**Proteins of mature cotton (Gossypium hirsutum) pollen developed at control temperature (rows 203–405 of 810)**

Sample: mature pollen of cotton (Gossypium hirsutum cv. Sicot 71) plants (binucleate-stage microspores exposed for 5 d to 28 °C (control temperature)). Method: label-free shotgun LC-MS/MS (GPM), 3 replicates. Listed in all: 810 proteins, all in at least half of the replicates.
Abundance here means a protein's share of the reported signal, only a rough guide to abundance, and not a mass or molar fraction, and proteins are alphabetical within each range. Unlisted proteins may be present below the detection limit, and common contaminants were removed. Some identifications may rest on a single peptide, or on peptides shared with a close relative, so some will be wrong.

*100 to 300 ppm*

| Gene or accession | Protein |
| --- | --- |
| A0A1U8I136 | Peptidyl-prolyl cis-trans isomerase {ECO:0000256 |
| A0A1U8JHB6 | Citrate synthase {ECO:0000256 |
| A0A1U8JYU7 | Dihydrolipoyl dehydrogenase {ECO:0000256 |
| A0A1U8KBU4 | Citrate synthase {ECO:0000256 |
| A0A1U8LLX5 | Glutamine synthetase {ECO:0000256 |
| A0A1U8MJP1 | pyruvate decarboxylase 2-like {ECO:0000313 |
| A0A1U8P249 | fumarate hydratase 1, mitochondrial-like isoform X1 {ECO:0000313 |
| LOC107886512 | Uncharacterized protein LOC107886512 |
| LOC107886628 | Pyruvate dehydrogenase E1 component subunit alpha {ECO:0000256 |
| LOC107889045 | UDP-D-apiose/UDP-D-xylose synthase 2-like {ECO:0000313 |
| LOC107889621 | 40S ribosomal protein S18 isoform X1 {ECO:0000313 |
| LOC107893403 | 40S ribosomal protein S14-3 {ECO:0000313 |
| LOC107897209 | cytochrome c oxidase subunit 5b-1, mitochondrial-like {ECO:0000313 |
| LOC107898321 | Glucose-1-phosphate adenylyltransferase {ECO:0000256 |
| LOC107898364 | protein RALF-like 22 {ECO:0000313 |
| LOC107901684 | Plasma membrane ATPase {ECO:0000256 |
| LOC107903422 | DNA topoisomerase I |
| LOC107903740 | Carbonic anhydrase {ECO:0000256 |
| LOC107904720 | Xylose isomerase {ECO:0000256 |
| LOC107906697 | cinnamoyl-CoA reductase 1-like {ECO:0000313 |
| LOC107908166 | subtilisin-like protease SBT4.15 {ECO:0000313 |
| LOC107908998 | Alpha-galactosidase {ECO:0000256 |
| LOC107911250 | mitochondrial phosphate carrier protein 3, mitochondrial-like {ECO:0000313 |
| LOC107911797 | protein transport protein SEC13 homolog B-like {ECO:0000313 |
| LOC107912059 | calnexin homolog isoform X1 {ECO:0000313 |
| LOC107914343 | Calcium-transporting ATPase {ECO:0000256 |
| LOC107914878 | NADH dehydrogenase 1 alpha subcomplex subunit 13-B {ECO:0000313 |
| LOC107917632 | polcalcin Ole e 3-like {ECO:0000313 |
| LOC107917747 | Malate dehydrogenase {ECO:0000256 |
| LOC107918904 | non-specific lipid-transfer protein-like {ECO:0000313 |
| LOC107920073 | UMP-CMP kinase {ECO:0000256 |
| LOC107920144 | eukaryotic initiation factor 4A-14 {ECO:0000313 |
| LOC107920377 | 14-3-3-like protein {ECO:0000313 |
| LOC107927684 | glycine-rich cell wall structural protein 1.8-like {ECO:0000313 |
| LOC107931280 | acid beta-fructofuranosidase-like {ECO:0000313 |
| LOC107931438 | universal stress protein A-like protein {ECO:0000313 |
| LOC107932416 | 40S ribosomal protein S14-2 {ECO:0000313 |
| LOC107932439 | pyruvate decarboxylase 1-like isoform X2 {ECO:0000313 |
| LOC107933694 | putative invertase inhibitor {ECO:0000313 |
| LOC107934393 | major pollen allergen Ole e 10-like {ECO:0000313 |
| LOC107937317 | mitochondrial-processing peptidase subunit alpha-like {ECO:0000313 |
| LOC107937891 | late embryogenesis abundant protein 47-like {ECO:0000313 |
| LOC107938475 | Pyruvate dehydrogenase E1 component subunit beta {ECO:0000256 |
| LOC107938599 | Cytochrome b-c1 complex subunit 7 {ECO:0000256 |
| LOC107940310 | succinate dehydrogenase subunit 5, mitochondrial-like {ECO:0000313 |
| LOC107943114 | Pectinesterase inhibitor 10 |
| LOC107943730 | phosphoinositide phosphatase SAC7-like {ECO:0000313 |
| LOC107945794 | Aconitate hydratase {ECO:0000256 |
| LOC107947504 | putative EG45-like domain containing protein 1 {ECO:0000313 |
| LOC107948871 | protein SLOW GREEN 1, chloroplastic-like {ECO:0000313 |
| LOC107953641 | rho GDP-dissociation inhibitor 1-like {ECO:0000313 |
| LOC107954628 | Succinate--CoA ligase subunit beta, mitochondrial {ECO:0000256 |
| LOC107954629 | Succinate--CoA ligase subunit beta, mitochondrial {ECO:0000256 |
| LOC107958408 | Acetyltransferase component of pyruvate dehydrogenase complex {ECO:0000256 |
| LOC107961899 | Uncharacterized protein |

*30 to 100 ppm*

| Id | Protein |
| --- | --- |
| A0A1U8I3Y2 | Alpha-1,4 glucan phosphorylase {ECO:0000256 |
| A0A1U8ILL5 | Superoxide dismutase {ECO:0000256 |
| A0A1U8IX63 | Aspartate aminotransferase {ECO:0000256 |
| A0A1U8IZY2 | Lactoylglutathione lyase {ECO:0000256 |
| A0A1U8K321 | transketolase, chloroplastic-like isoform X1 {ECO:0000313 |
| A0A1U8KUR7 | Proteasome subunit beta {ECO:0000256 |
| A0A1U8KZ41 | serine-rich adhesin for platelets-like isoform X1 {ECO:0000313 |
| A0A1U8L9Z6 | probable L-ascorbate peroxidase 6, chloroplastic isoform X2 {ECO:0000313 |
| A0A1U8LM80 | glycine-rich cell wall structural protein 1-like {ECO:0000313 |
| A0A1U8LMM8 |  |
| A0A1U8LST4 | non-specific lipid-transfer protein-like {ECO:0000313 |
| A0A1U8M9V0 | 14 kDa zinc-binding protein {ECO:0000313 |
| A0A1U8MHW8 | uncharacterized protein At1g32220, chloroplastic-like {ECO:0000313 |
| A0A1U8MIV5 | 2-oxoglutarate dehydrogenase, mitochondrial-like {ECO:0000313 |
| A0A1U8MLR3 | L-ascorbate peroxidase, cytosolic-like {ECO:0000313 |
| A0A1U8MWH9 | Pectinesterase {ECO:0000256 |
| A0A1U8N168 | endo-1,31,4-beta-D-glucanase-like {ECO:0000313 |
| A0A1U8N462 | glutamine synthetase nodule isozyme-like {ECO:0000313 |
| A0A1U8N4S6 | Isocitrate dehydrogenase subunit, mitochondrial {ECO:0000256 |
| A0A1U8NP22 | calcium-transporting ATPase 1, endoplasmic reticulum-type-like {ECO:0000313 |
| ADF7 | Actin depolymerizing factor 7 {ECO:0000313 |
| CAT1 | Catalase isozyme 1 |
| LOC107886182 | Ribonuclease {ECO:0000256 |
| LOC107887098 | ATP synthase subunit gamma, mitochondrial-like isoform X3 {ECO:0000313 |
| LOC107887595 | Pectinesterase {ECO:0000256 |
| LOC107888213 | gamma aminobutyrate transaminase 3, chloroplastic-like {ECO:0000313 |
| LOC107888512 | Aspartate aminotransferase {ECO:0000256 |
| LOC107888546 | probable mitochondrial-processing peptidase subunit beta, mitochondrial {ECO:0000313 |
| LOC107888724 | aldo-keto reductase family 4 member C9-like {ECO:0000313 |
| LOC107888758 | 40S ribosomal protein S20-2 {ECO:0000313 |
| LOC107890156 | Adenylyl-sulfate kinase {ECO:0000256 |
| LOC107890194 | Uncharacterized protein At5g39570 |
| LOC107890588 | chaperonin CPN60-2, mitochondrial-like {ECO:0000313 |
| LOC107891454 | Cysteine proteinase inhibitor {ECO:0000256 |
| LOC107891725 | eukaryotic initiation factor 4A-8-like {ECO:0000313 |
| LOC107891954 | probable voltage-gated potassium channel subunit beta isoform X2 {ECO:0000313 |
| LOC107893427 | 40S ribosomal protein S12 {ECO:0000256 |
| LOC107894049 | Succinate--CoA ligase subunit alpha, mitochondrial {ECO:0000256 |
| LOC107894220 | binding partner of ACD11 1-like {ECO:0000313 |
| LOC107894601 | CCHC-type domain-containing protein |
| LOC107895167 | heat shock cognate protein 80-like {ECO:0000313 |
| LOC107896312 | Dihydrolipoamide acetyltransferase component of pyruvate dehydrogenase complex {ECO:0000256 |
| LOC107896444 | Annexin {ECO:0000256 |
| LOC107896471 | 40S ribosomal protein S10-like {ECO:0000313 |
| LOC107896512 | hsp70-Hsp90 organizing protein 3-like {ECO:0000313 |
| LOC107896797 | Thioredoxin {ECO:0000256 |
| LOC107897323 | probable LRR receptor-like serine/threonine-protein kinase At5g10290 {ECO:0000313 |
| LOC107897685 | stem-specific protein TSJT1-like {ECO:0000313 |
| LOC107897815 | 2-oxoglutarate dehydrogenase, mitochondrial-like {ECO:0000313 |
| LOC107898324 | anther-specific protein LAT52-like {ECO:0000313 |
| LOC107899272 | UDP-glucuronic acid decarboxylase 1-like {ECO:0000313 |
| LOC107900511 | Aspartate aminotransferase {ECO:0000256 |
| LOC107901597 | leucine aminopeptidase 1-like {ECO:0000313 |
| LOC107903109 | cell wall / vacuolar inhibitor of fructosidase 1-like {ECO:0000313 |
| LOC107903514 | probable NAD(P)H dehydrogenase (Quinone) FQR1-like 1 {ECO:0000313 |
| LOC107905224 | Protein disulfide-isomerase {ECO:0000256 |
| LOC107905338 | Adenylosuccinate synthetase, chloroplastic {ECO:0000256 |
| LOC107905900 | short-chain dehydrogenase/reductase SDRA-like {ECO:0000313 |
| LOC107905948 | probable calcium-binding protein CML13 {ECO:0000313 |
| LOC107906479 | late embryogenesis abundant protein D-7-like {ECO:0000313 |
| LOC107906534 | UDP-glucuronic acid decarboxylase 6 {ECO:0000313 |
| LOC107906839 | stromal cell-derived factor 2-like protein {ECO:0000313 |
| LOC107909225 | GTP-binding nuclear protein {ECO:0000256 |
| LOC107909390 | Succinate dehydrogenase flavoprotein subunit, mitochondrial {ECO:0000256 |
| LOC107910752 | 2,3-bisphosphoglycerate-independent phosphoglycerate mutase-like {ECO:0000313 |
| LOC107911225 | aspartic proteinase nepenthesin-1-like {ECO:0000313 |
| LOC107911656 | probable ATP synthase 24 kDa subunit, mitochondrial {ECO:0000313 |
| LOC107911974 | actin-depolymerizing factor 10-like {ECO:0000313 |
| LOC107912014 | probable methyltransferase PMT27 {ECO:0000313 |
| LOC107912554 | pyrophosphate-energized vacuolar membrane proton pump-like {ECO:0000313 |
| LOC107912624 | protein disulfide-isomerase like 2-2-like {ECO:0000313 |
| LOC107913035 | Thioredoxin {ECO:0000256 |
| LOC107913844 | 40S ribosomal protein SA {ECO:0000256 |
| LOC107914229 | cytochrome c1-2, heme protein, mitochondrial-like {ECO:0000313 |
| LOC107914426 | callose synthase 5-like {ECO:0000313 |
| LOC107915169 | NADH dehydrogenase 1 alpha subcomplex subunit 6-like {ECO:0000313 |
| LOC107915347 | glucan endo-1,3-beta-glucosidase 8-like {ECO:0000313 |
| LOC107915457 | 40S ribosomal protein S27 {ECO:0000256 |
| LOC107916604 | serine-rich adhesin for platelets-like isoform X4 {ECO:0000313 |
| LOC107916651 | 60S acidic ribosomal protein P1-like {ECO:0000313 |
| LOC107916754 | glycine-rich protein 2-like {ECO:0000313 |
| LOC107921291 | 66 kDa stress protein {ECO:0000313 |
| LOC107922149 | glycine-rich protein 2-like {ECO:0000313 |
| LOC107922520 | 40S ribosomal protein S5 {ECO:0000313 |
| LOC107923127 | probable calcium-binding protein CML27 {ECO:0000313 |
| LOC107923704 | mitochondrial phosphate carrier protein 3, mitochondrial-like {ECO:0000313 |
| LOC107924182 | ADP-ribosylation factor {ECO:0000313 |
| LOC107924402 | Citrate synthase {ECO:0000256 |
| LOC107925128 | reticuline oxidase-like protein {ECO:0000313 |
| LOC107925137 | probable UDP-arabinose 4-epimerase 3 {ECO:0000313 |
| LOC107925999 | alpha-dioxygenase 1-like {ECO:0000313 |
| LOC107926417 | Pectinesterase {ECO:0000256 |
| LOC107927442 | F-box/LRR-repeat protein At4g14103 isoform X1 |
| LOC107928027 | Coatomer subunit alpha {ECO:0000256 |
| LOC107928364 | elongation factor 1-gamma-like {ECO:0000313 |
| LOC107928496 | 40S ribosomal protein S3a {ECO:0000256 |
| LOC107928712 | Uncharacterized protein |
| LOC107929008 | NADH dehydrogenase 1 alpha subcomplex subunit 8-B-like {ECO:0000313 |
| LOC107929916 | brefeldin A-inhibited guanine nucleotide-exchange protein 5-like isoform X2 {ECO:0000313 |
| LOC107929953 | glutathione S-transferase F6-like {ECO:0000313 |
| LOC107930453 | 60S acidic ribosomal protein P1-like {ECO:0000313 |
| LOC107930662 | glutathione S-transferase DHAR2-like {ECO:0000313 |
| LOC107930885 | beta-glucosidase 12-like {ECO:0000313 |
| LOC107930954 | probable calcium-binding protein CML27 {ECO:0000313 |
| LOC107931226 | cell division cycle protein 48 homolog {ECO:0000313 |
| LOC107931764 | pollen-specific leucine-rich repeat extensin-like protein 3 isoform X1 {ECO:0000313 |
| LOC107933119 | Peptidyl-prolyl cis-trans isomerase {ECO:0000256 |
| LOC107934138 | 14-3-3-like protein 2 {ECO:0000313 |
| LOC107935268 | Malate dehydrogenase {ECO:0000256 |
| LOC107935997 | V-type proton ATPase subunit E-like {ECO:0000313 |
| LOC107937222 | PLAT domain-containing protein 3 |
| LOC107938758 | protein EXORDIUM-like 6 {ECO:0000313 |
| LOC107939441 | Pyruvate dehydrogenase E1 component subunit beta {ECO:0000256 |
| LOC107939681 | Uncharacterized protein LOC107939681 isoform X1 |
| LOC107941454 | probable calcium-binding protein CML27 {ECO:0000313 |
| LOC107941936 | beta-glucosidase BoGH3B-like {ECO:0000313 |
| LOC107942901 | pollen-specific protein-like At4g18596 {ECO:0000313 |
| LOC107943169 | Uncharacterized protein LOC107943169 |
| LOC107943622 | heat shock 70 kDa protein 6, chloroplastic-like {ECO:0000313 |
| LOC107945101 | isocitrate dehydrogenase regulatory subunit 1, mitochondrial-like isoform X1 {ECO:0000313 |
| LOC107945219 | Glycine cleavage system H protein {ECO:0000256 |
| LOC107945224 | Coatomer subunit delta {ECO:0000256 |
| LOC107946463 | Piriformospora indica-insensitive protein 2 |
| LOC107946854 | plant intracellular Ras-group-related LRR protein 9-like {ECO:0000313 |
| LOC107946977 | probable ATP synthase 24 kDa subunit, mitochondrial {ECO:0000313 |
| LOC107947059 | Respiratory burst oxidase homolog protein A |
| LOC107948512 | 40S ribosomal protein S5-like {ECO:0000313 |
| LOC107949560 | serine-threonine kinase receptor-associated protein-like {ECO:0000313 |
| LOC107950547 | protein EXORDIUM-like 6 {ECO:0000313 |
| LOC107950915 | protein EXORDIUM-like 6 {ECO:0000313 |
| LOC107951797 | protein CDI-like {ECO:0000313 |
| LOC107952554 | Pectate lyase {ECO:0000256 |
| LOC107953900 | 17.1 kDa class II heat shock protein-like {ECO:0000313 |
| LOC107954824 | NADH dehydrogenase iron-sulfur protein 1, mitochondrial-like {ECO:0000313 |
| LOC107956619 | rho GDP-dissociation inhibitor 1-like {ECO:0000313 |
| LOC107956745 | exopolygalacturonase-like {ECO:0000313 |
| LOC107956979 | Carbonic anhydrase {ECO:0000256 |
| LOC107958200 | RING-type E3 ubiquitin transferase |
| LOC107959285 | elongation factor 1-beta 2-like isoform X1 {ECO:0000313 |
| LOC107959302 | cinnamoyl-CoA reductase 1-like {ECO:0000313 |
| LOC107959403 | 4-hydroxy-4-methyl-2-oxoglutarate aldolase {ECO:0000256 |
| LOC107960376 | probable mitochondrial-processing peptidase subunit beta, mitochondrial {ECO:0000313 |
| LOC107961287 | UPF0098 protein CPn_0877/CP_0992/CPj0877/CpB0906-like {ECO:0000313 |
| LOC107961761 | fasciclin-like arabinogalactan protein 3 {ECO:0000313 |
| LOC107962236 | Glyceraldehyde-3-phosphate dehydrogenase {ECO:0000256 |
| LOC121202969 | probable cinnamyl alcohol dehydrogenase 1 {ECO:0000313 |
| Q39779 | Acyl-CoA-binding protein |
| Q6VAG0 | Tubulin alpha-2 chain |